Wdr55 WD repeat-containing protein 55 in Rattus norvegicus

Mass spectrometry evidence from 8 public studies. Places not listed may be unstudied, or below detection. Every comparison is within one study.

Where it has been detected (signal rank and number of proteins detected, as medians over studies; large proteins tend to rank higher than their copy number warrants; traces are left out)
PC12 cells [rank 1000 of 2900 (2 studies, 990 to 1100)]
bone marrow mesenchymal stromal cells [rank 2700 of 7300 (1 study)]
RCS cells [rank 2200 of 3400 (1 study)]
heart primordium [rank 3200 of 7200 (1 study)]
NR8383 cells [rank 3200 of 6000 (1 study)]
cultured neuronal cells [rank 3900 of 6300 (1 study)]
primitive heart tube [rank 4400 of 7100 (1 study)]

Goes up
membrane-enriched fraction of rat L6 myoblast cell line differentiated into myotubes; 3 days of differentiation vs undifferentiated myoblasts: 1.4× (n=3)
membrane-enriched fraction of rat L6 myoblast cell line differentiated into myotubes; 7-day myotubes vs undifferentiated myoblasts: 1.6× (n=3)